== livK – Leu/Ile/Val-binding protein homolog 2, Rhizobium favelukesii ==

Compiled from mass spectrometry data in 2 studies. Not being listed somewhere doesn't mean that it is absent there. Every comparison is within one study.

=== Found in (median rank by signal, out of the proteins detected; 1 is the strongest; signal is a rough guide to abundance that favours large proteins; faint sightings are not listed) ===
cultured cells; #4 of 3300 (1 study)

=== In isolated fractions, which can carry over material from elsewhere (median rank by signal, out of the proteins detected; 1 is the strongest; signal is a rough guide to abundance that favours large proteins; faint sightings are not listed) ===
cultured cells, culture medium; #2 of 1000 (1 study)
cultured cells, cytosol; #3 of 1800 (1 study)
cultured cells, membranes; #430 of 2800 (1 study)